## BAP2 (Leu/Val/Ile amino-acid permease) in Saccharomyces cerevisiae

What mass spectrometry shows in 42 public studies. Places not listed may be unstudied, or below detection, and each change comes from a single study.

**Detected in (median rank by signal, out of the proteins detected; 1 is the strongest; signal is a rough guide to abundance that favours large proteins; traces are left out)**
• cultured cells	#1900 of 3800 (31 studies, middle half 1500 to 2300)

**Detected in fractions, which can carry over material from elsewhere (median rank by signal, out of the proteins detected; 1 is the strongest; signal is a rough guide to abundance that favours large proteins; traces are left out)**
• cultured cells, ER membranes, Rtn1 immunoisolation	#190 of 2300 (1 study)
• cultured cells, ER membranes, Elo3 immunoisolation	#250 of 2100 (1 study)
• cultured cells, carbonate-washed membranes	#380 of 2900 (1 study)
• cultured cells, 12,000 g pellet	#590 of 3600 (1 study)
• cultured cells, 24,000 g pellet	#700 of 3400 (1 study)
• cultured cells, 6,000 g pellet	#900 of 4000 (1 study)
• cultured cells, crude membranes	#920 of 3500 (1 study)
• cultured cells, 1,000 g pellet	#1100 of 3900 (1 study)

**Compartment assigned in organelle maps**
• plasma membrane	yeast cells

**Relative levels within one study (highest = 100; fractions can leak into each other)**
• fractions of cultured cells: ER membranes, Rtn1 immunoisolation 100, carbonate-washed membranes 97, crude membranes 44, whole 13
• fractions of cultured cells: 12,000 g pellet 100, 6,000 g pellet 74, 24,000 g pellet 69, 1,000 g pellet 59, down to 78,000 g pellet 22

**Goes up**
• soluble fraction of Saccharomyces cerevisiae cultures | 42 °C for 30 min vs 25 °C | 37× (n=6)
• Saccharomyces cerevisiae cells | 2 h recovery vs YPE growth, wild type | 1.8× (n=3)
• Saccharomyces cerevisiae cells grown on synthetic minimal glucose medium for 24 h | PMR1 deletion vs wild type | 1.5× (n=3)
• haploid Saccharomyces cerevisiae cells grown in SCD medium | antimycin A vs no antimycin A, 20 h glucose starvation | 2.6× (n=4)
• vacuoles isolated from Saccharomyces cerevisiae cells | vps1 deletion vs wild type | 2.7× (n=3)

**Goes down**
• wild-type Saccharomyces cerevisiae cells grown in SCD medium | tunicamycin (4 h) vs untreated | 1.7× (n=4)
• wild-type Saccharomyces cerevisiae cells grown in SCD medium | rpn4 deletion vs wild type, both untreated | 1.5× (n=4)
• Saccharomyces cerevisiae chemostat cultures at dilution rate 0.2 per hour | nitrogen limitation (C/N 30) vs carbon limitation | 8.3× (n=2)
• Saccharomyces cerevisiae chemostat cultures at dilution rate 0.2 per hour | nitrogen limitation (C/N 50) vs carbon limitation | 10× (n=2)
• Saccharomyces cerevisiae chemostat cultures at dilution rate 0.2 per hour | nitrogen limitation (C/N 115) vs carbon limitation | 9.9× (n=2)
• chromatin fraction of alpha-factor G1-arrested Saccharomyces cerevisiae cells | Zeocin vs untreated, in wild-type cells | 1.9× (n=3)
• Saccharomyces cerevisiae cells | 42 °C for 60 min vs 25 °C, wild type | 4.3× (n=3)
• Saccharomyces cerevisiae cells | 37 °C for 60 min vs 25 °C, wild type | 2.3× (n=3)
• Saccharomyces cerevisiae cells | 37 °C for 60 min vs 25 °C, Hsf1-depleted Msn2/4-deleted cells | 3× (n=3)
• Saccharomyces cerevisiae cells | 42 °C for 60 min vs 25 °C, Hsf1-depleted Msn2/4-deleted cells | quantified only in Mutant soluble 25C (n=3)
• Saccharomyces cerevisiae anchor-away strain cells | Hsf1 depletion with Msn2/Msn4 deletion vs control strain, at 37 °C for 30 min | 1.6× (n=3)
• Saccharomyces cerevisiae BY4741 cells | 2 h glycerol at 37°C vs glucose, wild type | 1.8× (n=4)
• clarified lysate of Saccharomyces cerevisiae BY4742 cells from log-phase culture | desiccated and rehydrated soluble fraction vs total lysate | 2× (n=3)
• whole cells of Saccharomyces cerevisiae strain BY4741 | oleate vs glucose as carbon source | 3.6× (n=4)
• haploid Saccharomyces cerevisiae cells grown in SCD medium | glucose starvation in SC medium for 20 h vs exponential growth in glucose medium | 1.7× (n=4)
• haploid Saccharomyces cerevisiae cells grown in SCD medium | prior heat shock vs no heat shock, 20 h glucose starvation with antimycin A | 1.6× (n=4)
• mitochondria isolated from Saccharomyces cerevisiae YPH499 cells | 37 °C vs 23 °C in wild type | 2.1× (n=4)

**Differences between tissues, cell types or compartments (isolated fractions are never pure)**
• Saccharomyces cerevisiae cells expressing Elo3 bait grown in SCD complete medium | Elo3-isolated ER membranes vs whole cell lysate | 14× higher (n=3)
• Saccharomyces cerevisiae cells expressing Rtn1 bait grown in SCD complete medium | Rtn1-isolated ER membranes vs whole cell lysate | 14× higher (n=3)

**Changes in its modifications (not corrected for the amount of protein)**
• S10 phosphorylation (P38084): Saccharomyces cerevisiae cells grown in synthetic dextrose complete medium | rapamycin for 1 h vs untreated, in npr1 deletion cells | 1.6× lower (n=3)
• S16 phosphorylation (P38084): Saccharomyces cerevisiae cells grown in SD medium | 8 days of starvation vs exponential growth, both untreated | 3.9× higher (n=3)
• S16 phosphorylation (P38084): Saccharomyces cerevisiae cells grown in SD medium | heat shock vs exponential growth, both untreated | 2.4× higher (n=3)
• S16 phosphorylation (P38084): Saccharomyces cerevisiae BY4741 cells | starvation vs exponential growth | 3.8× higher (n=2)
• S19 phosphorylation (P38084): Saccharomyces cerevisiae wild-type cells grown in synthetic dextrose complete medium | nitrogen starvation vs exponential growth, wild type | 2.9× lower (n=6)
• S19 phosphorylation (P38084): Saccharomyces cerevisiae BY4741 cells | starvation vs exponential growth | 2.1× higher (n=2)
• S21 phosphorylation (P38084): Saccharomyces cerevisiae cells grown in synthetic dextrose complete medium | rapamycin for 1 h vs untreated, in npr1 deletion cells | 2.1× lower (n=3)
• S21 phosphorylation (P38084): Saccharomyces cerevisiae cells grown in SD medium | heat shock vs exponential growth, both untreated | 3.5× higher (n=3)
• S21 phosphorylation (P38084): Saccharomyces cerevisiae BY4741 cells | starvation vs exponential growth | 2× lower (n=2)
• S24 phosphorylation (P38084): Saccharomyces cerevisiae cells grown in SD medium | PKA inhibitor vs untreated, under heat shock | 4.2× lower (n=3)
• S24 phosphorylation (P38084): Saccharomyces cerevisiae cells grown in SD medium | 8 days of starvation vs exponential growth, both untreated | 4.8× lower (n=3)
• S24 phosphorylation (P38084): Saccharomyces cerevisiae cells grown in SD medium | heat shock vs exponential growth, both untreated | 3.2× higher (n=3)
• S24 phosphorylation (P38084): Saccharomyces cerevisiae BY4741 cells | starvation vs exponential growth | 3.9× lower (n=2)
• S3 phosphorylation (P38084): Saccharomyces cerevisiae cells grown in synthetic dextrose complete medium | rim15 deletion vs wild type, both treated with rapamycin for 1 h | 2.1× lower (n=3)
• S3 phosphorylation (P38084): Saccharomyces cerevisiae wild-type cells grown in synthetic dextrose complete medium | nitrogen starvation vs exponential growth, wild type | 3.3× higher (n=6)
• S4 phosphorylation (P38084): Saccharomyces cerevisiae cells grown in synthetic dextrose complete medium | rim15 deletion vs wild type, both treated with rapamycin for 1 h | 5.2× lower (n=3)
• S4 phosphorylation (P38084): Saccharomyces cerevisiae cells grown in synthetic dextrose complete medium | rapamycin for 1 h vs untreated, in npr1 deletion cells | 1.7× lower (n=3)
• S4 phosphorylation (P38084): Saccharomyces cerevisiae cells grown in SD medium | heat shock vs exponential growth, both untreated | 4.7× lower (n=3)
• S4 phosphorylation (P38084): Saccharomyces cerevisiae BY4741 cells | starvation vs exponential growth | 1.9× higher (n=2)
• S76 phosphorylation (P38084): Saccharomyces cerevisiae cells grown in synthetic dextrose complete medium | rapamycin for 1 h vs untreated, in npr1 deletion cells | 1.6× lower (n=3)
• S76 phosphorylation (P38084): Saccharomyces cerevisiae wild-type cells grown in synthetic dextrose complete medium | nitrogen starvation vs exponential growth, wild type | 1.7× higher (n=6)
• S84 phosphorylation (P38084): Saccharomyces cerevisiae BY4741 cells | starvation vs exponential growth | 2.1× lower (n=2)
• S87 phosphorylation (P38084): Saccharomyces cerevisiae wild-type cells grown in synthetic dextrose complete medium | nitrogen starvation vs exponential growth, wild type | 2.6× lower (n=6)
• S87 phosphorylation (P38084): Saccharomyces cerevisiae BY4741 cells | starvation vs exponential growth | 3.1× higher (n=2)
• S9 phosphorylation (P38084): Saccharomyces cerevisiae wild-type cells grown in synthetic dextrose complete medium | nitrogen starvation vs exponential growth, wild type | 2× higher (n=6)